## Homo sapiens ILK Scaffold protein ILK [Q13418] (entries 1 to 251 of 1006)

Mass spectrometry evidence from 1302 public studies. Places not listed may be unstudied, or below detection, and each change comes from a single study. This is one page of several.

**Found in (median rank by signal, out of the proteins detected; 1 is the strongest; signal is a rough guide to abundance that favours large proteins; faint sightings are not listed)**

- blood platelets	no. 22 of 2600 (4 studies, 17 to 64)
- platelets	no. 42 of 3100 (7 studies, 25 to 79)
- HFFF2 cells	no. 160 of 6700 (1 study)
- glomerulus	no. 80 of 1600 (6 studies, 70 to 260)
- fibroblasts (Homo sapiens with Murine respirovirus)	no. 180 of 7300 (1 study)
- infrarenal aorta	no. 120 of 2300 (1 study)
- thoracic aorta	no. 220 of 6800 (1 study)
- colon submucosa/wall	no. 150 of 3000 (1 study)
- femoral artery	no. 190 of 3600 (1 study)
- synovial membrane	no. 290 of 7000 (1 study)
- HFFF-TERT fibroblasts (Homo sapiens with Vaccinia virus)	no. 290 of 6900 (2 studies, 270 to 320)
- kidney tubular epithelial cells	no. 340 of 9200 (1 study)
- white blood cells	no. 170 of 2100 (2 studies, 140 to 200)
- HFFF-TERT fibroblasts	no. 310 of 6900 (2 studies, 300 to 320)
- mitral valve	no. 200 of 3000 (1 study)
- iPSC-derived midbrain progenitor cells	no. 340 of 6700 (1 study)
- occipital artery	no. 270 of 4200 (1 study)
- blood	no. 260 of 3400 (1 study)
- osteoblasts	no. 380 of 7100 (1 study)
- right atrial appendage	no. 290 of 3900 (1 study)
- cancer-associated fibroblasts	no. 380 of 6700 (2 studies, 330 to 440)
- olfactory neuroepithelial cells	no. 260 of 2900 (1 study)
- tumor	no. 380 of 6200 (1 study)
- iPSC-derived endothelial cells	no. 400 of 6700 (1 study)
- HFFF-TERT fibroblasts (Homo sapiens with Human betaherpesvirus 5)	no. 410 of 7000 (2 studies)
- HFFF2 cells (Homo sapiens with Human betaherpesvirus 5)	no. 420 of 6800 (1 study)
- leukocytes	no. 150 of 880 (1 study)
- IMR-90 cells	no. 450 of 7500 (1 study)
- articular chondrocytes	no. 440 of 7200 (1 study)
- visceral adipose tissue	no. 250 of 2300 (3 studies, 230 to 670)
- mural thrombus	no. 220 of 1700 (1 study)
- intestine	no. 270 of 2600 (1 study)
- glomeruli	no. 190 of 1200 (4 studies, 120 to 440)
- urinary bladder	no. 380 of 4600 (1 study)
- uterosacral ligament	no. 170 of 870 (1 study)
- left atrium	no. 420 of 5300 (1 study)
- intervertebral disc	no. 230 of 1400 (1 study)
- placental villi	no. 350 of 3200 (1 study)
- BJ-5ta cells	no. 500 of 6400 (1 study)
- thrombus	no. 270 of 1800 (2 studies, 210 to 320)
- bone marrow-derived mesenchymal stromal cells	no. 160 of 650 (1 study)
- mesangial cells	no. 530 of 6800 (1 study)
- placental villi (Homo sapiens with Zika virus)	no. 370 of 3200 (1 study)
- right atrium	no. 480 of 5200 (2 studies, 390 to 570)
- pancreatic neuroendocrine neoplasm	no. 560 of 7000 (1 study)
- carotid atherosclerotic plaque	no. 370 of 3000 (2 studies, 150 to 590)
- skull bone marrow	no. 450 of 4300 (1 study)
- CD4+CCR6+ T cells	no. 490 of 5000 (1 study)
- umbilical artery	no. 160 of 500 (1 study)
- subcutaneous adipose tissue	no. 390 of 3100 (4 studies, 65 to 700)
- vertebra bone marrow	no. 520 of 5400 (1 study)
- valve interstitial cells	no. 620 of 7600 (1 study)
- SNU-423 cells	no. 580 of 6600 (1 study)
- HFFF-TERT fibroblasts (Homo sapiens with human cytomegalovirus)	no. 550 of 5800 (1 study)
- skin-derived mast cells	no. 470 of 4100 (1 study)
- iPSC-derived astrocytes (Homo sapiens with JC polyomavirus)	no. 640 of 7600 (1 study)
- coronary artery smooth muscle cells	no. 450 of 3600 (2 studies, 390 to 520)
- peripheral nerve	no. 160 of 450 (1 study)
- pericytes	no. 620 of 6500 (1 study)
- temporal artery	no. 500 of 4200 (1 study)
- cardiac fibroblasts	no. 440 of 3200 (2 studies)
- HFF-1 cells (Homo sapiens with Monkeypox virus)	no. 430 of 3000 (1 study)
- bone marrow mesenchymal stem cells	no. 490 of 4000 (3 studies, 440 to 740)
- HK-2 cells (Homo sapiens with Severe acute respiratory syndrome coronavirus 2)	no. 510 of 4300 (1 study)
- WI-38 cells	no. 390 of 2500 (1 study)
- pancreatic tumor	no. 560 of 5100 (4 studies, 360 to 570)
- nasal mucosa	no. 390 of 2400 (2 studies, 350 to 420)
- mesenchymal stem cells	no. 550 of 4800 (4 studies, 520 to 630)
- breast	no. 410 of 2600 (5 studies, 330 to 730)
- bone marrow mesenchymal stromal cells	no. 550 of 4800 (2 studies, 420 to 690)
- THP-1 macrophages (Homo sapiens with Vaccinia virus)	no. 680 of 7200 (1 study)
- hTERT RPE-1 cells	no. 680 of 7100 (3 studies, 640 to 1100)
- alveoli	no. 300 of 1400 (1 study)
- renal proximal tubular epithelial cells (Homo sapiens with BK polyomavirus)	no. 710 of 7500 (1 study)
- renal proximal tubular epithelial cells	no. 710 of 7500 (1 study)
- dermis	no. 390 of 2300 (3 studies, 340 to 550)
- pleura	no. 610 of 5500 (1 study)
- heart left ventricle	no. 460 of 3100 (5 studies, 260 to 1200)
- dermal fibroblasts	no. 600 of 5300 (10 studies, middle half 510 to 810)
- hepatic stellate cells	no. 660 of 6400 (1 study)
- carotid artery	no. 390 of 2200 (1 study)
- trigeminal ganglion	no. 400 of 2300 (1 study)
- intervertebral disc (Homo sapiens with Mycobacterium tuberculosis)	no. 310 of 1400 (1 study)
- liver spheroids	no. 650 of 5900 (1 study)
- ARPE-19 cells	no. 680 of 6600 (2 studies, 550 to 810)
- fibroblasts	no. 640 of 5700 (6 studies, 170 to 790)
- spleen	no. 490 of 3200 (1 study)
- left ventricle myocardium	no. 450 of 2700 (2 studies, 370 to 530)
- kidney cortex	no. 590 of 4600 (2 studies)
- adipose-derived stem cells	no. 480 of 3100 (1 study)
- lung endothelial cells	no. 800 of 8500 (1 study)
- vestibular schwannoma	no. 200 of 530 (1 study)
- blood outgrowth endothelial cells	no. 800 of 8300 (1 study)
- lentoid bodies	no. 820 of 8700 (1 study)
- SK-MEL-147 cells	no. 790 of 8000 (1 study)
- kidney tubulointerstitium	no. 730 of 6800 (1 study)
- bronchoalveolar lavage fluid	no. 600 of 4600 (1 study)
- gastric tumor stroma	no. 350 of 1500 (1 study)
- HFE145 cells	no. 440 of 2400 (1 study)
- LM2 cells	no. 770 of 7400 (1 study)
- low-grade serous ovarian carcinoma cell lines	no. 660 of 5500 (1 study)
- lung microvascular endothelial cells	no. 610 of 4600 (1 study)
- dermal lymphatic endothelial cells	no. 610 of 4600 (1 study)
- kidney endothelial cells	no. 830 of 8500 (1 study)
- aortic smooth muscle cells	no. 650 of 5300 (1 study)
- left ventricle	no. 640 of 5000 (5 studies, 500 to 830)
- endometrial stromal cells	no. 320 of 1300 (1 study)
- HPNE cells	no. 640 of 4900 (1 study)
- MRC-5 cells	no. 440 of 2400 (2 studies, 340 to 550)
- foreskin fibroblasts	no. 500 of 3000 (3 studies, 350 to 680)
- adrenal gland	no. 730 of 6300 (3 studies, 680 to 1300)
- TEX cells	no. 760 of 6800 (1 study)
- colon	no. 610 of 4300 (8 studies, middle half 410 to 1000)
- cardiac endothelial cells	no. 850 of 8400 (1 study)
- gingival fibroblasts (Homo sapiens with Human alphaherpesvirus 1)	no. 670 of 5200 (1 study)
- paraganglioma	no. 550 of 3500 (1 study)
- liver endothelial cells	no. 860 of 8400 (1 study)
- skin fibroblasts	no. 610 of 4300 (8 studies, middle half 550 to 690)
- myoblasts	no. 490 of 2700 (2 studies, 330 to 640)
- astrocytes (Homo sapiens with Severe acute respiratory syndrome coronavirus 2)	no. 700 of 5600 (1 study)
- fibroblasts (Homo sapiens with human cytomegalovirus)	no. 770 of 6600 (1 study)
- pericytes (Homo sapiens with Human immunodeficiency virus 1 with Severe acute respiratory syndrome coronavirus 2)	no. 770 of 6500 (1 study)
- K029A cells	no. 780 of 6600 (1 study)
- placenta barrier model	no. 810 of 7000 (1 study)
- cerebral thrombus	no. 220 of 530 (1 study)
- 3D bone model	no. 560 of 3300 (1 study)
- liver sinusoidal endothelial cells	no. 810 of 6800 (1 study)
- right ventricle myocardium	no. 500 of 2600 (1 study)
- lung	no. 560 of 3200 (10 studies, middle half 330 to 770)
- Hs 578T cells	no. 740 of 5600 (2 studies, 520 to 950)
- endothelial colony forming cells	no. 900 of 8300 (1 study)
- pelvis bone marrow	no. 740 of 5500 (1 study)
- fibroblasts (Homo sapiens with Human betaherpesvirus 5)	no. 830 of 6900 (1 study)
- adipocytes	no. 610 of 3700 (2 studies, 190 to 1000)
- colon mucosa	no. 620 of 3700 (4 studies, 460 to 770)
- RD cells (Homo sapiens with Enterovirus A71)	no. 510 of 2600 (1 study)
- pericytes (Homo sapiens with Severe acute respiratory syndrome coronavirus 2)	no. 820 of 6500 (1 study)
- AC16 cells	no. 820 of 6500 (2 studies, 780 to 860)
- ovarian tumor	no. 870 of 7300 (3 studies, 870 to 1500)
- iPSC-derived myoblasts	no. 770 of 5700 (1 study)
- fibroblastic foci	no. 460 of 2000 (2 studies, 240 to 690)
- synovial fibroblasts	no. 660 of 4100 (2 studies, 580 to 750)
- brain endothelial cells	no. 960 of 8500 (1 study)
- SKOV3-IP1 cells	no. 830 of 6300 (1 study)
- LS180 cells	no. 1100 of 11000 (1 study)
- cartilage chondrocytes	no. 580 of 3100 (1 study)
- TIG-3 cells	no. 860 of 6700 (1 study)
- sural nerve	no. 320 of 920 (1 study)
- testis	no. 670 of 3900 (2 studies, 300 to 1000)
- interventricular septum	no. 800 of 5400 (1 study)
- NCH82 cells	no. 550 of 2600 (1 study)
- BLM cells	no. 960 of 7700 (1 study)
- SNU-387 cells	no. 870 of 6300 (2 studies, 780 to 960)
- iPSC-derived microglia	no. 760 of 4800 (4 studies, 280 to 1100)
- KGN cells	no. 710 of 4100 (3 studies, 490 to 730)
- cervical squamous cell carcinoma cells	no. 880 of 6300 (1 study)
- Hs68 cells	no. 380 of 1200 (1 study)
- AC16 cells (Homo sapiens with Severe acute respiratory syndrome coronavirus 2)	no. 740 of 4400 (1 study)
- aortic endothelial cells	no. 880 of 6100 (2 studies, 770 to 990)
- myotubes	no. 560 of 2500 (3 studies, 400 to 1200)
- midbrain organoids	no. 900 of 6300 (1 study)
- glioblastoma cells	no. 900 of 6400 (5 studies, 300 to 1700)
- BT40 cells	no. 770 of 4600 (1 study)
- monocyte-derived dendritic cells	no. 520 of 2100 (1 study)
- left atrial appendage	no. 530 of 2200 (1 study)
- astrocytes (Homo sapiens with Human immunodeficiency virus 1 with Severe acute respiratory syndrome coronavirus 2)	no. 850 of 5600 (1 study)
- HFF-1 cells (Homo sapiens with Human betaherpesvirus 5)	no. 810 of 5100 (1 study)
- pancreatic tumor stroma	no. 500 of 1900 (1 study)
- iPSC-derived macrophages	no. 770 of 4500 (4 studies, 490 to 1100)
- iris	no. 600 of 2800 (1 study)
- SK-N-SH cells (Homo sapiens with Severe acute respiratory syndrome coronavirus 2)	no. 780 of 4600 (1 study)
- menstrual blood-derived mesenchymal stem cells	no. 410 of 1300 (1 study)
- HFF-1 cells	no. 790 of 4700 (4 studies, 450 to 1000)
- THP-1 macrophages	no. 800 of 4800 (9 studies, middle half 650 to 1000)
- mature monocyte-derived dendritic cells	no. 720 of 3800 (1 study)
- aortic valve	no. 720 of 3800 (1 study)
- BJ fibroblasts	no. 580 of 2500 (1 study)
- 1BR3-hTERT cells	no. 1000 of 7400 (1 study)
- appendix	no. 530 of 2000 (1 study)
- U-87 MG cells	no. 870 of 5200 (4 studies, 430 to 1200)
- intracranial artery	no. 250 of 420 (1 study)
- blood plasma	no. 380 of 1000 (3 studies, 330 to 480)
- giant cell tumor of bone cells	no. 1000 of 7000 (1 study)
- NCI-H1568 cells	no. 1000 of 7200 (1 study)
- luminal progenitor cells	no. 930 of 5800 (1 study)
- monocyte-derived macrophages	no. 760 of 3900 (10 studies, middle half 600 to 1100)
- microglia	no. 1000 of 7200 (1 study)
- myoblasts (Homo sapiens with Zika virus)	no. 700 of 3300 (1 study)
- LX-2 cells	no. 1100 of 7300 (2 studies, 750 to 1400)
- HUVEC	no. 960 of 6000 (7 studies, 370 to 1500)
- SET-2 cells	no. 960 of 5900 (1 study)
- pelvis	no. 930 of 5400 (1 study)
- podocytes	no. 650 of 2700 (2 studies, 620 to 690)
- SW480 cells	no. 1000 of 6500 (9 studies, middle half 790 to 1100)
- esophagus	no. 970 of 5800 (3 studies, 920 to 2200)
- soleus muscle	no. 870 of 4700 (2 studies, 680 to 1100)
- neutrophils	no. 710 of 3100 (4 studies, 480 to 930)
- bone marrow mesenchymal progenitor cells	no. 750 of 3500 (1 study)
- meibomian gland carcinoma cells	no. 780 of 3800 (1 study)
- bone marrow stromal cells	no. 680 of 2800 (2 studies, 580 to 780)
- heart	no. 760 of 3500 (4 studies, 680 to 950)
- osteosarcoma cells	no. 1100 of 7100 (1 study)
- DAOY cells	no. 990 of 5900 (2 studies, 850 to 1100)
- red blood cells	no. 300 of 550 (1 study)
- epithelium overlying fibroblastic foci	no. 650 of 2500 (1 study)
- lung tumor	no. 890 of 4700 (5 studies, 630 to 1200)
- differentiated neural progenitor cells	no. 1000 of 5900 (1 study)
- kidney	no. 730 of 3200 (7 studies, 540 to 1300)
- LS1034 cells	no. 1100 of 7900 (1 study)
- thyroid	no. 570 of 1900 (2 studies, 310 to 830)
- adrenal medulla	no. 640 of 2400 (1 study)
- colorectal tumor	no. 830 of 4000 (5 studies, 630 to 2600)
- lymph node perfusate	no. 500 of 1500 (1 study)
- RC-K8 cells	no. 1200 of 7800 (1 study)
- thyroid gland	no. 850 of 4100 (2 studies, 610 to 1100)
- monocyte-derived mature dendritic cells	no. 820 of 3900 (1 study)
- trophectoderm stem cells	no. 720 of 3000 (1 study)
- bone marrow stromal stem cells	no. 800 of 3700 (1 study)
- CD34+ bone marrow cells	no. 860 of 4100 (1 study)
- LOUCY cells	no. 810 of 3600 (1 study)
- endothelial cells	no. 690 of 2700 (2 studies, 580 to 800)
- stem cell-derived cardiomyocyte aggregates	no. 850 of 4000 (1 study)
- peripheral blood mononuclear cells	no. 1000 of 5900 (5 studies, 100 to 1900)
- SW480 and SW620 cells	no. 820 of 3700 (1 study)
- meninges	no. 710 of 2800 (2 studies, 620 to 800)
- astrocytes	no. 850 of 4000 (3 studies, 430 to 950)
- RPTEC/TERT1 cells	no. 780 of 3300 (2 studies, 590 to 970)
- ovary	no. 820 of 3600 (2 studies)
- monocytes	no. 740 of 3000 (3 studies, 250 to 840)
- blood neutrophils	no. 810 of 3500 (10 studies, middle half 540 to 1000)
- RPE1 cells	no. 850 of 3800 (4 studies, 700 to 1400)
- SK-MEL-28 cells	no. 1100 of 7000 (2 studies, 780 to 1500)
- skin	no. 810 of 3400 (9 studies, middle half 760 to 960)
- mature monocyte-derived dendritic cells (Homo sapiens with human herpesvirus 1)	no. 860 of 3800 (1 study)
- KM12L4a cells	no. 1100 of 5600 (1 study)
- kidney tubules	no. 990 of 5000 (1 study)
- brain microvascular endothelial cells	no. 980 of 4900 (5 studies, 790 to 1900)
- HSMM-C3 cells	no. 910 of 4100 (1 study)
- A549 cells (Homo sapiens with Influenza B virus)	no. 1000 of 5300 (1 study)
- GAMG cells	no. 1200 of 7000 (2 studies, 1100 to 1300)
- A549 cells (Homo sapiens with Influenza A virus)	no. 1200 of 7100 (4 studies, 1200 to 1700)
- skull	no. 930 of 4200 (2 studies, 700 to 1200)
- hTERT-BJ-5ta fibroblasts	no. 690 of 2300 (1 study)
- cholangiocytes	no. 1200 of 7500 (1 study)
- HEL92.1.7 cells	no. 1100 of 5800 (1 study)
- T24 cells	no. 1300 of 7700 (2 studies, 910 to 1600)
- colorectal cancer organoids	no. 1100 of 6200 (3 studies, 970 to 1600)
- dental pulp stem cells	no. 960 of 4400 (1 study)
- cardiac microtissue	no. 840 of 3300 (1 study)
- embryoid bodies	no. 1200 of 7200 (1 study)
- SK-OV-3 cells	no. 970 of 4400 (4 studies, 670 to 1000)